## hflX GTPase HflX (GTP-binding protein HflX), Bacteroides thetaiotaomicron

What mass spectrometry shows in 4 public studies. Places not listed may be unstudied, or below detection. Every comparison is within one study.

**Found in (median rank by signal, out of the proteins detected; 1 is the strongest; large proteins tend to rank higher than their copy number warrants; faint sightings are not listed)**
  cultured cells (Bacteroides thetaiotaomicron with Agathobacter rectalis) — rank 490 of 2000 (1 study)
  cultured cells — rank 590 of 1900 (4 studies, 500 to 910)

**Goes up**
  egg-white protein vs glucose as sole carbon source, in Bacteroides thetaiotaomicron VPI-5482 cultures in minimal medium: 2.1-fold (n=3)
  mucin vs glucose as sole carbon source, in Bacteroides thetaiotaomicron VPI-5482 cultures in minimal medium: 1.9-fold (n=3)
  soy protein vs glucose as sole carbon source, in Bacteroides thetaiotaomicron VPI-5482 cultures in minimal medium: 2.4-fold (n=3)